# Arabidopsis thaliana LHB1B2 – Chlorophyll a-b binding protein, chloroplastic

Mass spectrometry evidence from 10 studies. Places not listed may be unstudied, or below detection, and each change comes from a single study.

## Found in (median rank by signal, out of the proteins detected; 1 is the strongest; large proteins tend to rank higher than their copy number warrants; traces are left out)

- whole plant	#6000 of 10000 (1 study)

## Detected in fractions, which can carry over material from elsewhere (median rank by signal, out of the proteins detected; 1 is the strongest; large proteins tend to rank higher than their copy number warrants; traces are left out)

- inflorescence, nuclei-enriched extract	#22 of 3200 (1 study)
- leaf, thylakoid membranes	#19 of 1100 (3 studies, 2 to 50)
- leaf, endogenous peptides	#29 of 210 (1 study)
- shoot, thylakoids	#440 of 2600 (1 study)

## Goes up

- 72 h vs 48 h after imbibition, in seeds of Arabidopsis thaliana Col-0: 17× (n=3)

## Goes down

- lincomycin vs untreated, in gun1-102 mutant, in 6-day-old Arabidopsis thaliana gun1-102 mutant seedlings: 3.7× (n=3)
- var1-1 mutant vs wild type, under cold stress at 12 °C, in whole Arabidopsis thaliana plants: 38× (n=3)